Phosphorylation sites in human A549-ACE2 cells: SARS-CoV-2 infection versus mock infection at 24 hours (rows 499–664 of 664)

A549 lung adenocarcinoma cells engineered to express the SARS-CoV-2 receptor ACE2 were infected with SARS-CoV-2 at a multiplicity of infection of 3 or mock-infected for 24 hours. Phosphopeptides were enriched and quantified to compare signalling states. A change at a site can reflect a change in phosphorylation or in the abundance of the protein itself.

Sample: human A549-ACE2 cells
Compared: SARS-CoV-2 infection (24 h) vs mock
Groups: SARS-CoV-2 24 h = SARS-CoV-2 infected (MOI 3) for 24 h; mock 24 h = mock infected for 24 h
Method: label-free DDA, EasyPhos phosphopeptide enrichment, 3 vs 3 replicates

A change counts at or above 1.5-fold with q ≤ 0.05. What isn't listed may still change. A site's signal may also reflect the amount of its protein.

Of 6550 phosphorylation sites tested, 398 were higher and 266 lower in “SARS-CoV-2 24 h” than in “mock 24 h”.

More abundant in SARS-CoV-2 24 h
PLS3 S293 (Plastin-3) [P13797]: 2.1×, 3/3 agree; CSNK2B S209 (Casein kinase II subunit beta) [P67870]: 2.1×, 3/3 agree; RBM19 S174 and/or S176 and/or S180 (Probable RNA-binding protein 19) [Q9Y4C8]: 2.1×, 3/3 agree; TOP2B S1550 (DNA topoisomerase 2-beta) [Q02880]: 2×, 3/3 agree; MGME1 S343 (Mitochondrial genome maintenance exonuclease 1) [Q9BQP7]: 2×, 3/3 agree; MAP3K20 S593 (Mitogen-activated protein kinase kinase kinase 20) [Q9NYL2]: 2×, 3/3 agree; WASHC2A/WASHC2C T331 (WASH complex subunit 2A) [Q641Q2]: 2×, 3/3 agree; NELFA T277 (Negative elongation factor A) [Q9H3P2]: 2×, 3/3 agree; MAPK14 T180 (Mitogen-activated protein kinase 14) [Q16539]: 2×, 3/3 agree; SPINDOC S248 (Spindlin interactor and repressor of chromatin-binding protein) [Q9BUA3]: 2×, 3/3 agree; HSPA4 S546 (Heat shock 70 kDa protein 4) [P34932]: 2×, 2/2 agree; DCAF6 S336 (DDB1- and CUL4-associated factor 6) [Q58WW2]: 2×, 3/3 agree; PACSIN3 S319 (Protein kinase C and casein kinase substrate in neurons protein 3) [Q9UKS6]: 2×, 3/3 agree; CAVIN2 S218 (Caveolae-associated protein 2) [O95810]: 2×, 3/3 agree; PSMD11 S14 (26S proteasome non-ATPase regulatory subunit 11) [O00231]: 2×, 3/3 agree; PPP6R1 S529 (Serine/threonine-protein phosphatase 6 regulatory subunit 1) [Q9UPN7]: 2×, 3/3 agree; NSFL1C S114 (NSFL1 cofactor p47) [Q9UNZ2]: 2×, 3/3 agree; NUP50 S221 (Nuclear pore complex protein Nup50) [Q9UKX7]: 2×, 3/3 agree; MAPK14 Y182 (Mitogen-activated protein kinase 14) [Q16539]: 2×, 3/3 agree; PRRC2C S1263 (Protein PRRC2C) [Q9Y520]: 2×, 3/3 agree; PRKD1 S205 and/or S208 (Serine/threonine-protein kinase D1) [Q15139]: 2×, 3/3 agree.
FLNA S2327 (Filamin-A) [P21333]: 2×, 3/3 agree; GEMIN5 S757 (Gem-associated protein 5) [Q8TEQ6]: 2×, 3/3 agree; FNBP4 S499 (Formin-binding protein 4) [Q8N3X1]: 2×, 3/3 agree; CEP170 S1160 (Centrosomal protein of 170 kDa) [Q5SW79]: 2×, 3/3 agree; PRRC2A S380 (Protein PRRC2A) [P48634]: 2×, 3/3 agree; HSP90AB1/HSP90AB2P S261 (Heat shock protein HSP 90-beta) [P08238]: 2×, 3/3 agree; RIC1 S1017 (Guanine nucleotide exchange factor subunit RIC1) [Q4ADV7]: 2×, 3/3 agree; NASP S451 (Nuclear autoantigenic sperm protein) [P49321]: 1.9×, 3/3 agree; PRKAA1 S496 (5'-AMP-activated protein kinase catalytic subunit alpha-1) [Q13131]: 1.9×, 3/3 agree; CCAR2 S124 (Cell cycle and apoptosis regulator protein 2) [Q8N163]: 1.9×, 3/3 agree; WASHC2A/WASHC2C S333 (WASH complex subunit 2A) [Q641Q2]: 1.9×, 3/3 agree; ACIN1 S240 (Apoptotic chromatin condensation inducer in the nucleus) [Q9UKV3]: 1.9×, 3/3 agree; DNMT1 S143 (DNA (cytosine-5)-methyltransferase 1) [P26358]: 1.9×, 3/3 agree; ANKRD27 S962 (Ankyrin repeat domain-containing protein 27) [Q96NW4]: 1.9×, 3/3 agree; MAP1B S1793 and/or S1797 (Microtubule-associated protein 1B) [P46821]: 1.9×, 3/3 agree; WDR48 S611 (WD repeat-containing protein 48) [Q8TAF3]: 1.9×, 3/3 agree; KRT8 T26 (Keratin, type II cytoskeletal 8) [P05787]: 1.9×, 3/3 agree; CENPA S19 (Histone H3-like centromeric protein A) [P49450]: 1.9×, 3/3 agree; SRRM2 T383 (Serine/arginine repetitive matrix protein 2) [Q9UQ35]: 1.9×, 2/2 agree; OXSR1 S425 (Serine/threonine-protein kinase OSR1) [O95747]: 1.9×, 3/3 agree; PRKDC S3205 (DNA-dependent protein kinase catalytic subunit) [P78527]: 1.9×, 3/3 agree.
CLINT1 S299 (Clathrin interactor 1) [Q14677]: 1.9×, 3/3 agree; TCP1 S544 (T-complex protein 1 subunit alpha) [P17987]: 1.9×, 3/3 agree; BAIAP2L1 T257 (BAR/IMD domain-containing adapter protein 2-like 1) [Q9UHR4]: 1.9×, 3/3 agree; ZFYVE16 S939 (Zinc finger FYVE domain-containing protein 16) [Q7Z3T8]: 1.9×, 3/3 agree; RHBDF2 S90 (Inactive rhomboid protein 2) [Q6PJF5]: 1.9×, 3/3 agree; PXN S126 (Paxillin) [P49023]: 1.9×, 3/3 agree; PXN S130 (Paxillin) [P49023]: 1.9×, 3/3 agree; MCM3AP S527 (Germinal-center associated nuclear protein) [O60318]: 1.9×, 3/3 agree; TNKS1BP1 S1666 (182 kDa tankyrase-1-binding protein) [Q9C0C2]: 1.9×, 3/3 agree; STK25 S231 (Serine/threonine-protein kinase 25) [O00506]: 1.9×, 3/3 agree; EIF4B S445 (Eukaryotic translation initiation factor 4B) [P23588]: 1.8×, 3/3 agree; RBM10 S126 (RNA-binding protein 10) [P98175-5]: 1.8×, 3/3 agree; PRR5 S254 (Proline-rich protein 5) [P85299]: 1.8×, 2/2 agree; FAM177A1 S70 and/or T71 (Protein FAM177A1) [Q8N128]: 1.8×, 3/3 agree; PRRC2C T1265 (Protein PRRC2C) [Q9Y520]: 1.8×, 3/3 agree; PLEC S4389 (Plectin) [Q15149]: 1.8×, 3/3 agree; SLAIN1 S403 (SLAIN motif-containing protein 1) [Q8ND83]: 1.8×, 2/2 agree; BET1 S50 (BET1 homolog) [O15155]: 1.8×, 3/3 agree; AHNAK S220 (Neuroblast differentiation-associated protein AHNAK) [Q09666]: 1.8×, 3/3 agree; NAA15 S588 (N-alpha-acetyltransferase 15, NatA auxiliary subunit) [Q9BXJ9]: 1.8×, 3/3 agree; ARHGEF12 S1288 (Rho guanine nucleotide exchange factor 12) [Q9NZN5]: 1.8×, 3/3 agree.
PROSER2 S215 (Proline and serine-rich protein 2) [Q86WR7]: 1.8×, 3/3 agree; PRRC2B S563 (Protein PRRC2B) [Q5JSZ5]: 1.8×, 3/3 agree; SRRM2 S2272 (Serine/arginine repetitive matrix protein 2) [Q9UQ35]: 1.8×, 3/3 agree; BAIAP2L1 S261 (BAR/IMD domain-containing adapter protein 2-like 1) [Q9UHR4]: 1.8×, 3/3 agree; PPIG S753 (Peptidyl-prolyl cis-trans isomerase G) [Q13427]: 1.8×, 3/3 agree; MTDH S298 (Protein LYRIC) [Q86UE4]: 1.8×, 3/3 agree; PTPN12 S673 (Tyrosine-protein phosphatase non-receptor type 12) [Q05209]: 1.8×, 3/3 agree; SMG1 S34 (Serine/threonine-protein kinase SMG1) [Q96Q15]: 1.8×, 3/3 agree; SHTN1 S506 (Shootin-1) [A0MZ66]: 1.8×, 3/3 agree; MATR3 S747 (Matrin-3) [P43243]: 1.8×, 3/3 agree; NUP98 S612 (Nuclear pore complex protein Nup98-Nup96) [P52948]: 1.8×, 3/3 agree; EPS15 S814 (Epidermal growth factor receptor substrate 15) [P42566]: 1.8×, 3/3 agree; NBN S397 (Nibrin) [O60934]: 1.8×, 3/3 agree; MSN S576 (Moesin) [P26038]: 1.8×, 3/3 agree; SAFB S384 (Scaffold attachment factor B1) [Q15424]: 1.8×, 3/3 agree; DGCR8 S377 (Microprocessor complex subunit DGCR8) [Q8WYQ5]: 1.8×, 3/3 agree; RIF1 S2393 (Telomere-associated protein RIF1) [Q5UIP0]: 1.8×, 3/3 agree; MATR3 S766 (Matrin-3) [P43243]: 1.8×, 3/3 agree; CTNNB1 S552 (Catenin beta-1) [P35222]: 1.8×, 3/3 agree; SAFB S383 (Scaffold attachment factor B1) [Q15424]: 1.8×, 3/3 agree; PCIF1 S144 (mRNA (2'-O-methyladenosine-N(6)-)-methyltransferase) [Q9H4Z3]: 1.7×, 3/3 agree.
PCIF1 T150 (mRNA (2'-O-methyladenosine-N(6)-)-methyltransferase) [Q9H4Z3]: 1.7×, 3/3 agree; HSP90AB1/HSP90AB2P S255 (Heat shock protein HSP 90-beta) [P08238]: 1.7×, 3/3 agree; TP53I11 S14 (Tumor protein p53-inducible protein 11) [O14683]: 1.7×, 3/3 agree; PRRC2C T1267 (Protein PRRC2C) [Q9Y520]: 1.7×, 3/3 agree; HSPH1 S557 (Heat shock protein 105 kDa) [Q92598]: 1.7×, 3/3 agree; ATG16L1 S287 (Autophagy-related protein 16-1) [Q676U5]: 1.7×, 2/2 agree; SLC23A2 S78 and/or S81 (Solute carrier family 23 member 2) [Q9UGH3]: 1.7×, 3/3 agree; NMD3 S468 (60S ribosomal export protein NMD3) [Q96D46]: 1.7×, 3/3 agree; EPB41L2 S715 (Band 4.1-like protein 2) [O43491]: 1.7×, 3/3 agree; MAP1B S1915 (Microtubule-associated protein 1B) [P46821]: 1.7×, 3/3 agree; CEP131 S47 (Centrosomal protein of 131 kDa) [Q9UPN4]: 1.7×, 3/3 agree; RSL1D1 S361 (Ribosomal L1 domain-containing protein 1) [O76021]: 1.7×, 3/3 agree; NMD3 T470 (60S ribosomal export protein NMD3) [Q96D46]: 1.7×, 3/3 agree; DNAJC5 S10 (DnaJ homolog subfamily C member 5) [Q9H3Z4]: 1.7×, 3/3 agree; ABL2 S655 (Tyrosine-protein kinase ABL2) [P42684]: 1.7×, 3/3 agree; HNRNPD S80 (Heterogeneous nuclear ribonucleoprotein D0) [Q14103]: 1.7×, 3/3 agree; SPINDOC S251 (Spindlin interactor and repressor of chromatin-binding protein) [Q9BUA3]: 1.7×, 3/3 agree; IRF2BPL S657 (Probable E3 ubiquitin-protein ligase IRF2BPL) [Q9H1B7]: 1.7×, 3/3 agree; PALM2AKAP2 S862 (PALM2-AKAP2 fusion protein) [Q9Y2D5]: 1.7×, 2/2 agree; STK26 S4 (Serine/threonine-protein kinase 26) [Q9P289]: 1.7×, 3/3 agree; PCNP S142 (PEST proteolytic signal-containing nuclear protein) [Q8WW12]: 1.7×, 3/3 agree.
SRPK2 S497 (SRSF protein kinase 2) [P78362]: 1.7×, 3/3 agree; PTPN3 S359 (Tyrosine-protein phosphatase non-receptor type 3) [P26045]: 1.7×, 3/3 agree; OSBPL3 S251 (Oxysterol-binding protein-related protein 3) [Q9H4L5]: 1.7×, 3/3 agree; GIT1 S592 (ARF GTPase-activating protein GIT1) [Q9Y2X7]: 1.7×, 3/3 agree; CCDC9 S386 (Coiled-coil domain-containing protein 9) [Q9Y3X0]: 1.7×, 3/3 agree; LIMA1 S490 (LIM domain and actin-binding protein 1) [Q9UHB6]: 1.7×, 3/3 agree; EAPP S109 and/or S111 (E2F-associated phosphoprotein) [Q56P03]: 1.7×, 3/3 agree; CAMSAP3 S434 (Calmodulin-regulated spectrin-associated protein 3) [Q9P1Y5]: 1.7×, 3/3 agree; WIZ S1146 (Protein Wiz) [O95785]: 1.7×, 3/3 agree; NIFK S247 (MKI67 FHA domain-interacting nucleolar phosphoprotein) [Q9BYG3]: 1.7×, 3/3 agree; TOMM34 S186 (Mitochondrial import receptor subunit TOM34) [Q15785]: 1.7×, 3/3 agree; YAP1 S367 (Transcriptional coactivator YAP1) [P46937]: 1.7×, 3/3 agree; MINK1 S601 (Misshapen-like kinase 1) [Q8N4C8]: 1.6×, 3/3 agree; HSPA4 S828 (Heat shock 70 kDa protein 4) [P34932]: 1.6×, 3/3 agree; RBM7 S136 (RNA-binding protein 7) [Q9Y580]: 1.6×, 3/3 agree; MAP1B S1265 (Microtubule-associated protein 1B) [P46821]: 1.6×, 3/3 agree; PALM2AKAP2 S383 (PALM2-AKAP2 fusion protein) [Q9Y2D5]: 1.6×, 3/3 agree; EPB41L2 S39 (Band 4.1-like protein 2) [O43491]: 1.6×, 3/3 agree; ARHGEF10 S379 (Rho guanine nucleotide exchange factor 10) [O15013]: 1.6×, 3/3 agree; HDAC5 S661 (Histone deacetylase 5) [Q9UQL6]: 1.6×, 3/3 agree; NELFA S233 (Negative elongation factor A) [Q9H3P2]: 1.6×, 3/3 agree.
MKI67 S859 (Proliferation marker protein Ki-67) [P46013]: 1.6×, 3/3 agree; CARMIL1 S1093 (F-actin-uncapping protein LRRC16A) [Q5VZK9]: 1.6×, 2/2 agree; TCOF1 S1410 (Treacle protein) [Q13428]: 1.6×, 3/3 agree; CDK11B/CDK11A S752 (Cyclin-dependent kinase 11B) [P21127]: 1.6×, 3/3 agree; TSC22D4 S279 (TSC22 domain family protein 4) [Q9Y3Q8]: 1.6×, 3/3 agree; PRRC2C S2105 (Protein PRRC2C) [Q9Y520]: 1.6×, 3/3 agree; DDX3X S612 (ATP-dependent RNA helicase DDX3X) [O00571]: 1.6×, 3/3 agree; SGPP1 S112 (Sphingosine-1-phosphate phosphatase 1) [Q9BX95]: 1.6×, 3/3 agree; OSBP S240 (Oxysterol-binding protein 1) [P22059]: 1.6×, 3/3 agree; DOCK7 S1383 (Dedicator of cytokinesis protein 7) [Q96N67]: 1.6×, 3/3 agree; ACIN1 S388 (Apoptotic chromatin condensation inducer in the nucleus) [Q9UKV3]: 1.6×, 3/3 agree; HMGN1 S89 (Non-histone chromosomal protein HMG-14) [P05114]: 1.6×, 3/3 agree; ERBIN S857 (Erbin) [Q96RT1]: 1.6×, 3/3 agree; SRPK2 S494 (SRSF protein kinase 2) [P78362]: 1.6×, 3/3 agree; WNK1 S2372 (Serine/threonine-protein kinase WNK1) [Q9H4A3]: 1.6×, 3/3 agree; SRRM1 S260 (Serine/arginine repetitive matrix protein 1) [Q8IYB3]: 1.6×, 3/3 agree; RAB8B S182 (Ras-related protein Rab-8B) [Q92930]: 1.5×, 3/3 agree; DNM1 S774 (Dynamin-1) [Q05193]: 1.5×, 3/3 agree; SP100 S362 (Nuclear autoantigen Sp-100) [P23497]: 1.5×, 3/3 agree; SEC31A S527 (Protein transport protein Sec31A) [O94979]: 1.5×, 3/3 agree; PRKCA T638 (Protein kinase C alpha type) [P17252]: 1.5×, 3/3 agree.
DDX24 S82 (ATP-dependent RNA helicase DDX24) [Q9GZR7]: 1.5×, 3/3 agree; PRKRA S18 (Interferon-inducible double-stranded RNA-dependent protein kinase activator A) [O75569]: 1.5×, 3/3 agree.

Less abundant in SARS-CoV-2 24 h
MKI67 S584 (Proliferation marker protein Ki-67) [P46013]: 1.6×, 3/3 agree; ARID3A S81 (AT-rich interactive domain-containing protein 3A) [Q99856]: 1.5×, 3/3 agree; NUCKS1 T179 (Nuclear ubiquitous casein and cyclin-dependent kinase substrate 1) [Q9H1E3]: 1.5×, 3/3 agree; LARP6 S451 (La-related protein 6) [Q9BRS8]: 1.5×, 3/3 agree; WDR43 S431 (WD repeat-containing protein 43) [Q15061]: 1.5×, 3/3 agree; APC S2535 (Adenomatous polyposis coli protein) [P25054]: 1.5×, 3/3 agree; APC S2533 (Adenomatous polyposis coli protein) [P25054]: 1.5×, 3/3 agree; MID1 S96 (E3 ubiquitin-protein ligase Midline-1) [O15344]: 1.5×, 3/3 agree; PCDH7 S989 (Protocadherin-7) [O60245]: 1.5×, 3/3 agree; ARID1A S702 (AT-rich interactive domain-containing protein 1A) [O14497]: 1.5×, 3/3 agree; TOMM70 S91 (Mitochondrial import receptor subunit TOM70) [O94826]: 1.5×, 3/3 agree; KMT2A S153 (Histone-lysine N-methyltransferase 2A) [Q03164]: 1.5×, 3/3 agree; DCP1A T531 (mRNA-decapping enzyme 1A) [Q9NPI6]: 1.5×, 3/3 agree; ZBTB33 S237 (Transcriptional regulator Kaiso) [Q86T24]: 1.5×, 3/3 agree; SCFD1 S303 (Sec1 family domain-containing protein 1) [Q8WVM8]: 1.5×, 3/3 agree; NONO T450 (Non-POU domain-containing octamer-binding protein) [Q15233]: 1.5×, 3/3 agree; RRBP1 S615 (Ribosome-binding protein 1) [Q9P2E9]: 1.5×, 3/3 agree.